Chaperone protein DnaK (dnaK), Escherichia coli

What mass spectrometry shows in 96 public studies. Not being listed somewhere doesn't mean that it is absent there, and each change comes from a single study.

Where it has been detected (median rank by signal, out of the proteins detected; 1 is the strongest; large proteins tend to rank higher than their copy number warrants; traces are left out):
cultured cells (Escherichia coli with Piromyces finnis): #6 of 1600 (1 study)
adhered cells: #8 of 1000 (1 study)
cultured cells (Escherichia coli with Eggerthella lenta): #9 of 1300 (1 study)
cultured cells (Escherichia coli with Escherichia virus T7): #16 of 2700 (1 study)
cultured cells: #15 of 1600 (72 studies, middle half 9 to 32)
bdelloplasts (Escherichia coli with Bdellovibrio bacteriovorus): #18 of 670 (1 study)
cultured cells (Escherichia coli with Escherichia phage hildybeyeler): #46 of 2400 (1 study)
biofilm: #48 of 2100 (2 studies, 32 to 64)
SNU-C5 cells (Homo sapiens with Escherichia coli): #1700 of 9100 (1 study)

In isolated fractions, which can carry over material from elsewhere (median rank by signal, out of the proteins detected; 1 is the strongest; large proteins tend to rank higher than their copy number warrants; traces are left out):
cultured cells, inclusion bodies: #15 of 1100 (1 study)
cultured cells, cell surface: #12 of 700 (1 study)
cultured cells, Tris-soluble fraction: #17 of 830 (1 study)
cultured cells, 20S particles: #21 of 1100 (1 study)
culture medium (Escherichia phage lambda with Escherichia coli): #27 of 1500 (1 study)
cultured cells, 30S ribosomal particles: #37 of 1000 (1 study)
cultured cells, membrane vesicles, gradient fraction 3: #50 of 1600 (1 study)
cultured cells, OOPS interphase: #41 of 1100 (1 study)
cultured cells, membrane vesicles, gradient fraction 11: #58 of 1900 (1 study)
cultured cells, membrane vesicles, gradient fraction 2: #37 of 760 (1 study)
cultured cells, membrane vesicles, gradient fraction 5: #68 of 2000 (1 study)
cultured cells, membrane vesicles, gradient fraction 4: #68 of 2000 (1 study)
cultured cells, soluble high molecular weight fraction: #73 of 1800 (1 study)
cultured cells, protein aggregates: #88 of 2400 (1 study)
cultured cells, membrane vesicles, gradient fraction 6: #96 of 2000 (1 study)
cultured cells, 40S particles: #69 of 1000 (1 study)
cultured cells, soluble fraction: #100 of 2100 (1 study)
cultured cells, membranes: #95 of 1600 (2 studies, 75 to 120)
colony biofilm, outer membrane and extracellular matrix: #60 of 610 (1 study)
cultured cells, Tris/Triton X-100-soluble fraction: #71 of 820 (1 study)
cultured cells, membrane vesicles, gradient fraction 8: #110 of 2000 (1 study)
cultured cells, membrane vesicles, gradient fraction 7: #120 of 2000 (1 study)
cultured cells, membrane vesicles: #110 of 1500 (1 study)
cultured cells, 50S ribosomal particles: #85 of 860 (1 study)
cultured cells, insoluble fraction: #130 of 1500 (4 studies, 12 to 190)
cultured cells, ribosomes: #85 of 460 (2 studies, 60 to 110)
cultured cells, outer membrane: #91 of 400 (1 study)
cultured cells, extracellular vesicles: #170 of 750 (1 study)

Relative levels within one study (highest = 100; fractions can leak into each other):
fractions of cultured cells: membrane vesicles, gradient fraction 3 100, membrane vesicles, gradient fraction 2 93, membrane vesicles, gradient fraction 4 93, membrane vesicles, gradient fraction 5 77, down to membrane vesicles, gradient fraction 7 49
fractions of cultured cells: Tris-soluble fraction 100, Tris/Triton X-100-soluble fraction 76, Tris/SDS-soluble fraction 11

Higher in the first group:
CP4-57 prophage deletion vs wild type, mid-log in LB [Escherichia coli BW25113 cultures]: 1.7-fold (n=3)
ssrA deletion vs wild type, mid-log in LB [Escherichia coli BW25113 cultures]: 1.7-fold (n=3)
CP4-57 prophage deletion vs wild type, both with pMW118 vector [Escherichia coli BW25113 cultures carrying the pMW118 vector]: 1.6-fold (n=3)
ssrA deletion vs wild type, both with pMW118 vector [Escherichia coli BW25113 cultures carrying the pMW118 vector]: 1.8-fold (n=3); this study has 2 more such comparisons
editing-deficient IleRS vs wild-type IleRS, both with clpB deletion and valine added [Escherichia coli K-12 cells]: 5.4-fold (n=4)
editing-deficient IleRS vs wild-type IleRS, both with clpB deletion and norvaline added [Escherichia coli K-12 cells]: 4-fold (n=4)
valine added vs no addition, editing-deficient IleRS with clpB deletion [Escherichia coli K-12 cells]: 3.9-fold (n=4)
norvaline added vs no addition, editing-deficient IleRS with clpB deletion [Escherichia coli K-12 cells]: 3.7-fold (n=4); this study has 2 more such comparisons
early stationary phase vs exponential phase [Escherichia coli K-12 DH5α cells grown in M9LB medium]: 2.6-fold (n=3)
early stationary phase vs exponential phase [OOPS interphase (protein-RNA adducts) from UV-cross-linked Escherichia coli K-12 DH5α cells grown in M9LB medium]: 3.3-fold (n=3)
lon E240K suppressor vs rnpA49 parent, both at 30 C [Escherichia coli K-12 MG1655 cultures]: 1.6-fold (n=2)
lon E240K suppressor vs rnpA49 parent, both at 40 C [Escherichia coli K-12 MG1655 cultures]: 1.6-fold (n=2)
5x rnpA49 amplification vs rnpA49 parent, both at 30 C [Escherichia coli K-12 MG1655 cultures]: 1.4-fold (n=2)
0.5 mM IPTG vs no IPTG, phaB plasmid [engineered E. coli strain MX203 cultures]: 1.6-fold (n=3)
EPEC-0 infection (2 h) vs uninfected [human SNU-C5 colorectal cancer cells]: 9.5-fold (n=2)
EPEC-1 infection (2 h) vs uninfected [human SNU-C5 colorectal cancer cells]: 53-fold (n=2)
EPEC-2 infection (2 h) vs uninfected [human SNU-C5 colorectal cancer cells]: 44-fold (n=2)
EPEC-1 TirAA infection (2 h) vs uninfected [human SNU-C5 colorectal cancer cells]: 65-fold (n=2)

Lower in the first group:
dnaKJ deletion vs wild type [Escherichia coli MG1655 cells grown in LB]: 21-fold (n=2)
dnaKJ and lon deletion vs wild type [Escherichia coli MG1655 cells grown in LB]: quantified only in Wild type (n=2)
90 min outgrowth vs stationary phase (0 min) [Escherichia coli K-12 cells growing in LB]: 1.6-fold (n=2)
0.95 mM glyphosate from start (chronic) vs vehicle control [Escherichia coli K-12 MG1655 cultures in minimal medium]: 2.6-fold (n=3)
K4M-derived strains (cnFDH) vs K4e parent (psFDH), during mevalonate production [formatotrophic engineered Escherichia coli strains carrying a mevalonate pathway plasmid, grown on formate and glucose]: 2.2-fold (n=4)
K4M* strain vs K4e parental strain, during mevalonate production [engineered formatotrophic Escherichia coli K4 strains carrying the mevalonate pathway plasmid]: 1.8-fold (n=4)
evolved K4Me1 vs K4e parental strain, during mevalonate production [engineered formatotrophic Escherichia coli K4 strains carrying the mevalonate pathway plasmid]: 3-fold (n=4)
evolved K4Me2 vs K4e parental strain, during mevalonate production [engineered formatotrophic Escherichia coli K4 strains carrying the mevalonate pathway plasmid]: 2.2-fold (n=4)
K4M* strain vs K4e parental strain [engineered formatotrophic Escherichia coli K4 strains]: 2.4-fold (n=3); this study has 2 more such comparisons

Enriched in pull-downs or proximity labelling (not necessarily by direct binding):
His-tagged SecYEG pull-down vs untagged SecYEG control, without cross-linking [TALON pull-downs of membrane extracts from Escherichia coli BL21 cells overexpressing SecYEG]: 31-fold (n=4)
His-tagged SecYEG pull-down vs untagged SecYEG control, both cross-linked with DSS [TALON pull-downs of membrane extracts from Escherichia coli BL21 cells overexpressing SecYEG]: 23-fold (n=4)
SecY-SPA pull-down vs control pull-down [anti-FLAG pull-downs of peptidisc-reconstituted membrane proteome from Escherichia coli K-12 cells]: 5.5-fold (n=3)
DXPS-ABP 1 adduct pull-down vs biotin control [pull-downs from Escherichia coli MG1655 lysate with immobilized DXPS-ABP 1 adducts]: 3.6-fold (n=3, technical repeats)

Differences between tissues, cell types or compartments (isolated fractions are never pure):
Tris/SDS-soluble fraction vs Tris-soluble fraction [Escherichia coli K-12 MG1655 cells grown in LB to early stationary phase]: 9.6-fold lower (n=3)
outer membrane vesicles vs parent whole bacteria [Escherichia coli cultured cells]: 19-fold lower (n=3)